**Slc22a12 (Solute carrier family 22 member 12), Mus musculus [Q8CFZ5]**

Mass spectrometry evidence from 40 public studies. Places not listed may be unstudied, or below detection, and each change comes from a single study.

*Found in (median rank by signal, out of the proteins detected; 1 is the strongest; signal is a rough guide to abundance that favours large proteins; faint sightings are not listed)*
kidney [#680 of 4600 (27 studies, middle half 560 to 830)]
kidney cortex [#500 of 1700 (1 study)]
kidney tubules [#990 of 6100 (2 studies, 770 to 1200)]
kidney (Mus musculus with Mouse kidney parvovirus) [#700 of 2100 (1 study)]
urine [#760 of 1300 (2 studies, 170 to 1400)]
glomerulus [#2500 of 4200 (3 studies, 1700 to 2800)]
kidney glomerulus [#4500 of 8800 (1 study)]

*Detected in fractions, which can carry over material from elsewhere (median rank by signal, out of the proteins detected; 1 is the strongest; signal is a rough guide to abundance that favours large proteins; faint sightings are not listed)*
kidney, integral membranes [#100 of 1700 (1 study)]
kidney, extracted fraction [#400 of 2300 (1 study)]

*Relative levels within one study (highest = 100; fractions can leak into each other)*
kidney 100, brain 13, liver 13
kidney 100
kidney 100, liver 18, brain 12

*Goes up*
LPS and IL-4 (24 h) vs naive — CD19+ B cells sorted from lymph nodes of adult C57BL/6 mice — 2-fold (n=3)
anti-CD40 (40 h) vs naive — B cells purified from lymph nodes of adult C57BL/6 mice — 2.1-fold (n=3)
anti-IgM + anti-CD40 + IL-4 (40 h) vs naive — B cells purified from lymph nodes of adult C57BL/6 mice — 1.6-fold (n=3)
4 weeks vs 1 week of age — kidney of C57BL/6J mice — 6.4-fold (n=10)

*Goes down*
unilateral ureteral obstruction vs sham operation — kidney of adult mice — 64-fold (n=5)
Pkd1nl/nl vs wild type — extracted fraction of kidneys from mice — 2.4-fold (n=4)

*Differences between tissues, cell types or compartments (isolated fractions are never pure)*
kidney vs brain — Mus musculus — 7.5-fold higher (n=2)
kidney vs brain — Mus musculus — 8.1-fold higher (n=2)
kidney vs liver, ZT7 — Mus musculus nuclear extract — quantified only in Kidney ZT7 (n=3)
kidney vs liver, ZT10 — Mus musculus nuclear extract — quantified only in Kidney ZT10 (n=3)
liver vs brain — Mus musculus — 1.5-fold higher (n=2)
lung vs kidney — Mus musculus — quantified only in kidney (n=3)